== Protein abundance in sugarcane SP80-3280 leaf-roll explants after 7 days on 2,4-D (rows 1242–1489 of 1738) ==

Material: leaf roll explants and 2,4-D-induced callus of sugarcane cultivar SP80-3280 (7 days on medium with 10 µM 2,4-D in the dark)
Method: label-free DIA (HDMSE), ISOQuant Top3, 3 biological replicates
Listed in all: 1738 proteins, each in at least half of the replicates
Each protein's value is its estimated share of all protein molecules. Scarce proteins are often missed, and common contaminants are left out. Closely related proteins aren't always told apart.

Sspon.04G0014710-2B (protein phosphatase 1 regulatory subunit pprA): 0.018%; Sspon.04G0016890-1A (chorismate mutase): 0.018%; Sspon.07G0033930-1C (E3 ubiquitin-protein ligase UPL1): 0.018%; Sspon.06G0010720-2B (ramosa 1 enhancer locus 2): 0.018%; Sspon.07G0025520-1B (Serine/threonine-protein phosphatase 5): 0.018%; Sspon.07G0016920-2C (peroxidase 4): 0.018%; Sspon.06G0014000-2B (protein transport protein Sec24-like CEF): 0.018%; Sspon.02G0004760-2B (Insulin-degrading enzyme-like 1 peroxisomal): 0.018%; Sspon.03G0022260-4D (FRIGIDA-like protein 4a): 0.018%; Sspon.01G0002360-2B (glutamate--tRNA ligase, cytoplasmic): 0.018%; Sspon.05G0002990-1P (aminomethyltransferase, mitochondrial): 0.018%; Sspon.05G0006590-3C (salutaridine reductase-like): 0.018%; Sspon.08G0006100-1P (110 kDa U5 small nuclear ribonucleoprotein component CLO): 0.018%; Sspon.01G0042010-1P (probable NADH dehydrogenase [ubiquinone] 1 alpha subcomplex subunit 5, mitochondrial): 0.018%; Sspon.01G0039030-1B (calcium-transporting ATPase 4, endoplasmic reticulum-type): 0.017%; Sspon.03G0032470-3D (putative aldo-keto reductase 1): 0.017%; Sspon.01G0013740-1A (Ubiquitin domain-containing protein DSK2b): 0.017%.
Sspon.05G0030370-1B (40S ribosomal protein S16): 0.017%; Sspon.03G0023220-3D (coatomer subunit alpha-3): 0.017%; Sspon.01G0003120-3C (monooxygenase 2-like isoform X1): 0.017%; Sspon.05G0001300-1A (cysteine protease 1 precursor): 0.017%; Sspon.01G0007760-1A (glutamine synthetase root isozyme 5): 0.017%; Sspon.07G0010540-1A (40S ribosomal protein S4-like): 0.017%; Sspon.07G0021680-1B (splicing factor U2af small subunit B): 0.017%; Sspon.06G0018940-2C (Linoleate 9S-lipoxygenase 2): 0.017%; Sspon.03G0022790-1A (mitochondrial-processing peptidase subunit alpha-like): 0.017%; Sspon.02G0045970-2C (acetyl-CoA acetyltransferase, cytosolic 1-like): 0.017%; Sspon.02G0002980-1T (developmentally-regulated G-protein 3): 0.017%; Sspon.08G0000360-1A (Prolyl oligopeptidase family protein): 0.017%; Sspon.07G0037860-1D (Alanine--tRNA ligase): 0.017%; Sspon.08G0006940-2C (serine/threonine-protein phosphatase PP2A-1 catalytic subunit): 0.017%; Sspon.02G0023550-1A (probable ribose-5-phosphate isomerase 3, chloroplastic): 0.017%; Sspon.06G0003710-4D (sorbitol dehydrogenase): 0.017%; Sspon.04G0010990-1A (glyoxylate/succinic semialdehyde reductase 1): 0.017%.
Sspon.07G0024170-2C (Protein RETICULATA-RELATED 4, chloroplastic): 0.017%; Sspon.03G0028480-1B (DEAD-box ATP-dependent RNA helicase 30): 0.017%; Sspon.05G0014760-1A (DNA-directed RNA polymerases II, IV and V subunit 11-like): 0.017%; Sspon.01G0035440-1B (NADH dehydrogenase [ubiquinone] 1 alpha subcomplex subunit 13-B): 0.017%; Sspon.01G0052060-1C (THO complex subunit 4A): 0.017%; Sspon.06G0017120-2C (patatin-like protein 1): 0.017%; Sspon.06G0011710-1A (organelle RRM domain-containing protein 2, mitochondrial): 0.017%; Sspon.07G0017060-1A (2-isopropylmalate synthase A-like): 0.017%; Sspon.07G0006270-3C (heat shock 70 kDa protein): 0.017%; Sspon.03G0038490-1P (UDP-D-apiose/UDP-D-xylose synthase): 0.017%; Sspon.05G0022560-1B (Pathogenesis-related protein 1): 0.017%; Sspon.05G0027020-1B (eukaryotic peptide chain release factor GTP-binding subunit ERF3A): 0.016%; Sspon.03G0015810-3C (heat shock cognate 70 kDa protein-like): 0.016%; Sspon.07G0019700-1A (dihydrolipoyllysine-residue acetyltransferase component 5 of pyruvate dehydrogenase complex, chloroplastic): 0.016%; Sspon.02G0018980-1A (28 kDa ribonucleoprotein, chloroplastic-like): 0.016%; Sspon.06G0017490-1T (Splicing factor U2af large subunit A-like): 0.016%; Sspon.05G0013470-1A (transketolase, chloroplastic-like): 0.016%.
Sspon.03G0012380-1A (hypersensitive-induced response protein 1-like): 0.016%; Sspon.02G0018050-3D (dolichyl-diphosphooligosaccharide--protein glycosyltransferase 48 kDa subunit): 0.016%; Sspon.02G0003710-1A (UDP-arabinopyranose mutase 3): 0.016%; Sspon.05G0022650-2C (UBP1-associated protein 2A): 0.016%; Sspon.01G0017560-3C (uncharacterized oxidoreductase At4g09670-like): 0.016%; Sspon.02G0007500-1A (probable inactive purple acid phosphatase 1): 0.016%; Sspon.02G0030090-1A (L-galactose dehydrogenase): 0.016%; Sspon.08G0014700-2B (mitogen-activated protein kinase 1): 0.016%; Sspon.03G0039740-1C (uricase-2): 0.016%; Sspon.04G0021080-1A (ruBisCO large subunit-binding protein subunit beta, chloroplastic-like): 0.016%; Sspon.06G0011870-1A (tryptophan synthase beta chain 1): 0.016%; Sspon.01G0005550-3D (ADP-ribosylation factor-like protein 8a): 0.016%; Sspon.01G0047520-2D (splicing factor 3B subunit 6-like protein): 0.016%; Sspon.04G0004650-1A (enhancer of mRNA-decapping protein 4): 0.016%; Sspon.02G0039490-1B (Alpha-galactosidase 1 precursor 2 precursor): 0.016%; Sspon.08G0025430-2D (serine-threonine kinase receptor-associated protein): 0.016%; Sspon.02G0021880-1P (peroxidase 1-like): 0.016%.
Sspon.01G0031250-2B (chalcone--flavonone isomerase): 0.016%; Sspon.02G0028370-1A (universal stress protein PHOS34-like): 0.016%; Sspon.04G0018480-1A (splicing factor 3B subunit 1): 0.016%; Sspon.02G0019390-2B (phosphomannomutase/phosphoglucomutase isoform X1): 0.016%; Sspon.02G0027190-2C (Ubiquitin carboxyl-terminal hydrolase 13): 0.016%; Sspon.01G0028230-2B (ATP-sulfurylase 3, chloroplastic): 0.016%; Sspon.03G0009580-1A (eukaryotic translation initiation factor 3 subunit D): 0.016%; Sspon.03G0026970-1B (S-formylglutathione hydrolase): 0.016%; Sspon.02G0002500-1A (DExH-box ATP-dependent RNA helicase DExH12): 0.016%; Sspon.07G0002960-1A (DNAJ heat shock N-terminal domain-containing protein): 0.016%; Sspon.06G0015030-4D (Aminopeptidase P1): 0.016%; Sspon.06G0023270-3D (polyadenylate-binding protein RBP45-like): 0.016%; Sspon.04G0028200-2C (cyclase-like protein 1 isoform X1): 0.016%; Sspon.02G0044310-3D (purple acid phosphatase 2-like): 0.016%; Sspon.03G0007410-1A (NADP-dependent malic enzyme): 0.016%; Sspon.07G0029200-2C (fatty acid amide hydrolase): 0.016%; Sspon.07G0002670-1P (guanine nucleotide-binding protein subunit beta-like protein A): 0.016%.
Sspon.06G0029810-1C (early nodulin-like protein 1): 0.015%; Sspon.05G0008790-1A (Eukaryotic translation initiation factor 4B1): 0.015%; Sspon.01G0036990-1B (translocase of chloroplast 34, chloroplastic): 0.015%; Sspon.02G0027230-1A (ubiquitin carboxyl-terminal hydrolase 12 isoform X1): 0.015%; Sspon.06G0001930-1A (phenylalanine--tRNA ligase beta subunit, cytoplasmic): 0.015%; Sspon.02G0030830-4D (thiosulfate/3-mercaptopyruvate sulfurtransferase 2-like isoform X1): 0.015%; Sspon.01G0016620-1A (adenylosuccinate lyase-like): 0.015%; Sspon.05G0000480-1A (phosphomannomutase): 0.015%; Sspon.08G0005110-1A (phosphoenolpyruvate phosphatase): 0.015%; Sspon.03G0013200-2B (IAA-amino acid hydrolase ILR1-like 1): 0.015%; Sspon.08G0020550-3D (berberine bridge enzyme-like 18): 0.015%; Sspon.08G0020280-2D (putative elongation factor 1-gamma 2): 0.015%; Sspon.04G0009090-1A (isocitrate dehydrogenase): 0.015%; Sspon.03G0012800-1A (protein ROOT HAIR DEFECTIVE 3): 0.015%; Sspon.01G0028580-1A (upstream activation factor subunit UAF30): 0.015%; Sspon.01G0044120-2C (protein TIC110, chloroplastic): 0.015%; Sspon.02G0013720-1A (phospholipid:diacylglycerol acyltransferase 1): 0.015%.
Sspon.07G0006570-1A (Uracil phosphoribosyltransferase): 0.015%; Sspon.03G0006820-1P (UDP-glycosyltransferase 88F3): 0.015%; Sspon.07G0000930-4D (jacalin-related lectin 3): 0.015%; Sspon.08G0014060-2B (protein disulfide isomerase-like 1-5): 0.015%; Sspon.02G0047360-2D (GDSL esterase/lipase): 0.015%; Sspon.08G0015400-2B (Coatomer subunit beta'-2): 0.015%; Sspon.02G0042210-1B (Ubiquitin carboxyl-terminal hydrolase 13): 0.015%; Sspon.01G0060870-1D (Peroxidase 2): 0.015%; Sspon.04G0017650-2B (OVARIAN TUMOR DOMAIN-containing deubiquitinating enzyme 2-like): 0.015%; Sspon.04G0021530-2C (replication protein A 32 kDa subunit A-like): 0.015%; Sspon.02G0012750-2B (Coatomer subunit zeta-2): 0.015%; Sspon.03G0020260-1A (Protein SUPPRESSOR OF K(+) TRANSPORT GROWTH DEFECT 1): 0.015%; Sspon.02G0046580-2D (xylose isomerase): 0.014%; Sspon.04G0011260-2B (acetyl-coenzyme A synthetase, chloroplastic/glyoxysomal-like): 0.014%; Sspon.06G0003790-1P (RHOMBOID-like protein 2): 0.014%; Sspon.02G0038250-2C (probable endo-1,3(4)-beta-glucanase ARB_01444): 0.014%; Sspon.06G0001040-2B (COP9 signalosome complex subunit 6a): 0.014%.
Sspon.05G0008290-2B (malate synthase, glyoxysomal): 0.014%; Sspon.05G0000040-1A (ras-related protein RABC1): 0.014%; Sspon.04G0011210-3C (SAM domain family protein): 0.014%; Sspon.05G0018530-1T (tropinone reductase homolog At5g06060-like): 0.014%; Sspon.02G0022290-3C (histone-lysine N-methyltransferase, H3 lysine-9 specific SUVH1-like): 0.014%; Sspon.05G0016910-1A (chlorophyll a-b binding protein CP26, chloroplastic): 0.014%; Sspon.02G0025580-3C (probable aldo-keto reductase 3): 0.014%; Sspon.05G0030840-1C (peroxisomal (S)-2-hydroxy-acid oxidase GLO3): 0.014%; Sspon.08G0011710-2C (alternative NAD(P)H-ubiquinone oxidoreductase C1, chloroplastic/mitochondrial isoform X1): 0.014%; Sspon.04G0022360-1P (soluble inorganic pyrophosphatase 6, chloroplastic): 0.014%; Sspon.03G0041730-1C (acetyltransferase 1-like protein): 0.014%; Sspon.07G0005200-1A (Glutamate-1-semialdehyde 2,1-aminomutase, chloroplastic): 0.014%; Sspon.03G0045300-1D (putative NADPH-dependent aldo-keto reductase, chloroplastic): 0.014%; Sspon.01G0013460-2B (Mitogen-activated protein kinase): 0.014%; Sspon.01G0062350-1D (zerumbone synthase-like): 0.014%; Sspon.03G0015030-1A (peroxidase 1-like): 0.014%; Sspon.02G0011320-2B (methyl binding domain protein 111 isoform X2): 0.014%.
Sspon.03G0006720-1P (hexokinase-5): 0.014%; Sspon.01G0003870-1A (Serine/threonine-protein phosphatase PP2A-4 catalytic subunit): 0.014%; Sspon.03G0000450-2C (Dynamin-related protein 3A): 0.014%; Sspon.02G0028660-3C (WD repeat-containing protein VIP3): 0.014%; Sspon.07G0022590-1T (gamma-glutamyl hydrolase 2): 0.014%; Sspon.01G0025740-2B (Costars family protein): 0.014%; Sspon.04G0001500-1P (DNA replication licensing factor MCM5): 0.014%; Sspon.03G0015630-1A (Carbohydrate-binding-like fold): 0.014%; Sspon.02G0026020-1A (mavicyanin-like): 0.014%; Sspon.01G0047160-1B (Semi-active E176Q mutant of rice BGlu1, a plant exoglucanase/beta-glucosidase): 0.014%; Sspon.01G0030730-1A (dihydrolipoyllysine-residue acetyltransferase component 1 of pyruvate dehydrogenase complex, mitochondrial): 0.014%; Sspon.03G0027150-2C (chitinase CLP-like): 0.014%; Sspon.02G0026050-4D (Glutamate--glyoxylate aminotransferase 1): 0.014%; Sspon.01G0021090-1A (monocopper oxidase-like protein SKU5): 0.014%; Sspon.08G0011710-3D (alternative NAD(P)H-ubiquinone oxidoreductase C1, chloroplastic/mitochondrial isoform X1): 0.014%; Sspon.01G0054990-1C (unnamed protein product): 0.014%; Sspon.07G0000280-2C (DNA damage-binding protein 1a): 0.013%.
Sspon.07G0006170-2B (Putative PWWP domain family protein): 0.013%; Sspon.04G0011810-2C (Ubiquitin-like modifier-activating enzyme 5): 0.013%; Sspon.07G0025210-3D (ER membrane protein complex subunit 1): 0.013%; Sspon.02G0045790-2C (Retrovirus-related Pol polyprotein LINE-1): 0.013%; Sspon.08G0028780-1D (3-hydroxyisobutyryl-CoA hydrolase-like protein 3, mitochondrial isoform X2): 0.013%; Sspon.03G0027870-1B (uridine 5'-monophosphate synthase): 0.013%; Sspon.06G0007610-1A (bifunctional aspartokinase/homoserine dehydrogenase 1, chloroplastic): 0.013%; Sspon.02G0016200-2D (protein argonaute 4A-like): 0.013%; Sspon.04G0017040-1A (protein CYPRO4): 0.013%; Sspon.05G0010920-2B (translocon Tic40): 0.013%; Sspon.08G0003020-1A (oxygen-evolving enhancer protein 1, chloroplastic): 0.013%; Sspon.05G0020400-1A (Putative alpha-L-arabinofuranosidase family protein): 0.013%; Sspon.02G0024210-3C (IAP-like protein 1): 0.013%; Sspon.02G0051760-1C (ABC transporter F family member 4): 0.013%; Sspon.01G0020930-2B (NAD-dependent malic enzyme 59 kDa isoform, mitochondrial): 0.013%; Sspon.04G0004650-2B (enhancer of mRNA-decapping protein 4): 0.013%; Sspon.01G0052990-1P (villin-2): 0.013%.
Sspon.01G0051400-2D (brefeldin A-inhibited guanine nucleotide-exchange protein 2): 0.013%; Sspon.01G0009300-1A (Sucrose synthase 3): 0.013%; Sspon.04G0001610-2C (leucine aminopeptidase 2, chloroplastic): 0.013%; Sspon.06G0002600-1P (proteasome subunit beta type-1): 0.013%; Sspon.02G0052260-1C (Serine carboxypeptidase-like 27): 0.013%; Sspon.01G0007220-1A (Serine/threonine-protein phosphatase PP1): 0.013%; Sspon.04G0009330-2B (glycerophosphodiester phosphodiesterase GDPDL3): 0.013%; Sspon.05G0029720-1B (RNA-binding protein FUS): 0.013%; Sspon.08G0001800-3C (arogenate dehydrogenase 2, chloroplastic): 0.013%; Sspon.03G0011640-1A (probable inactive receptor kinase At2g26730): 0.013%; Sspon.08G0013100-1P (IQ calmodulin-binding motif family protein): 0.013%; Sspon.03G0024800-3P (bark storage protein A): 0.013%; Sspon.02G0013470-1A (probable N-succinyldiaminopimelate aminotransferase DapC): 0.012%; Sspon.08G0003790-3C (putative alpha-glucosidase): 0.012%; Sspon.05G0001060-1A (chlorophyll a-b binding protein CP24 10B, chloroplastic): 0.012%; Sspon.03G0027920-2D (Villin-2): 0.012%; Sspon.01G0011400-1A (Phospho-2-dehydro-3-deoxyheptonate aldolase 1, chloroplastic): 0.012%.
Sspon.02G0012840-1P (phosphoribosylaminoimidazole-succinocarboxamide synthase, chloroplastic): 0.012%; Sspon.03G0036770-1B (venom phosphodiesterase 2-like): 0.012%; Sspon.08G0001730-3C (60S ribosomal protein L30): 0.012%; Sspon.03G0004290-3C (phosphoglycerate kinase, chloroplastic): 0.012%; Sspon.02G0015350-4D (alpha-amylase type A isozyme): 0.012%; Sspon.01G0040790-2C (Protein SRG1): 0.012%; Sspon.01G0009440-1P (60S ribosomal protein L22-2): 0.012%; Sspon.01G0042470-2C (acetyl-CoA carboxylase 1): 0.012%; Sspon.07G0012940-4D (Bifunctional protein FolD 2): 0.012%; Sspon.04G0010440-1A (cytosolic invertase 1): 0.012%; Sspon.07G0002850-3C (threonine synthase, chloroplastic-like): 0.012%; Sspon.08G0014550-3D (GDSL esterase/lipase At5g45910-like): 0.012%; Sspon.04G0010990-1T (glyoxylate/succinic semialdehyde reductase 1): 0.012%; Sspon.03G0026720-1T (pyrroline-5-carboxylate reductase): 0.012%; Sspon.03G0032470-2C (probable aldo-keto reductase 1): 0.012%; Sspon.01G0029050-1A (Malate dehydrogenase, glyoxysomal): 0.012%; Sspon.04G0017080-3C (probable 4-coumarate--CoA ligase 3): 0.012%, found in 2 of 3.
Sspon.01G0032880-1P (basic transcription factor 3): 0.012%; Sspon.07G0014250-2B (acetylornithine aminotransferase, mitochondrial): 0.012%; Sspon.03G0004650-1A (alpha-glucan phosphorylase, H isozyme): 0.012%; Sspon.06G0002220-1A (myosin heavy chain-related): 0.012%; Sspon.08G0013830-1A (Pre-mRNA-processing-splicing factor 8A): 0.012%; Sspon.02G0002610-2B (Peroxidase 2): 0.012%; Sspon.03G0001990-1A (stearoyl-[acyl-carrier-protein] 9-desaturase 1, chloroplastic): 0.012%; Sspon.02G0018300-3C (LRR receptor-like serine/threonine-protein kinase GHR1): 0.012%, found in 2 of 3; Sspon.03G0015020-1A (peroxidase 5-like): 0.012%; Sspon.02G0000970-2B (Alpha-galactosidase 3): 0.012%; Sspon.07G0013010-4D (cullin-1): 0.012%; Sspon.05G0014310-1A (probable L-ascorbate peroxidase 3, peroxisomal): 0.012%; Sspon.08G0009820-3C (binding): 0.012%; Sspon.02G0035090-1P (chlorophyll a-b binding protein CP29.1, chloroplastic-like): 0.012%; Sspon.02G0016740-1A (phosphoenolpyruvate carboxylase 2): 0.012%; Sspon.04G0021730-2C (nicotinate N-methyltransferase 1-like): 0.012%; Sspon.05G0020530-1A (long chain acyl-CoA synthetase 8): 0.012%.
Sspon.03G0005810-1A (chorismate mutase1): 0.012%; Sspon.04G0010770-3C (40S ribosomal protein S14): 0.012%; Sspon.05G0002880-2C (ABC transporter C family member 2-like): 0.012%; Sspon.06G0002680-1A (sulfite oxidase): 0.011%; Sspon.01G0016610-1A (pre-mRNA-splicing factor ATP-dependent RNA helicase): 0.011%; Sspon.02G0024200-1A (CSC1-like protein ERD4): 0.011%; Sspon.06G0020920-1B (bifunctional TH2 protein, mitochondrial): 0.011%; Sspon.03G0008190-1A (retinitis pigmentosa 1-like 1 protein): 0.011%; Sspon.03G0017500-2B (protein TPR1 isoform X2): 0.011%; Sspon.05G0015190-3C (arginase 1, mitochondrial): 0.011%; Sspon.05G0025490-2C (probable plastid-lipid-associated protein 2, chloroplastic): 0.011%; Sspon.01G0027940-1A (serine hydroxymethyltransferase, mitochondrial): 0.011%; Sspon.04G0004700-2B (transmembrane 9 superfamily member 12-like): 0.011%; Sspon.01G0048650-1B (Glutamate dehydrogenase): 0.011%; Sspon.08G0020400-2C (ATP/GTP-binding protein family): 0.011%; Sspon.01G0013430-1A (probable glutathione S-transferase GSTU6): 0.011%; Sspon.01G0049600-1P (starch phosphorylase1): 0.011%.
Sspon.06G0004130-2C (protein-L-isoaspartate O-methyltransferase 1-like isoform X2): 0.011%; Sspon.01G0034530-1B (benzoate--CoA ligase, peroxisomal-like): 0.011%; Sspon.03G0015870-1P (PTI1-like tyrosine-protein kinase 3): 0.011%, found in 2 of 3; Sspon.03G0022430-2B (17.5 kDa class II heat shock protein-like): 0.011%; Sspon.02G0016540-1A (ras-related protein RABA1f): 0.011%; Sspon.08G0008980-3C (damage-control phosphatase At2g17340-like): 0.011%; Sspon.02G0001050-1A (Cationic peroxidase 1): 0.011%; Sspon.06G0014650-1A (probable alpha-mannosidase At5g13980): 0.011%; Sspon.03G0017040-2B (UBP1-associated protein 2A): 0.011%; Sspon.02G0014930-3D (Ubiquitin receptor RAD23c): 0.011%.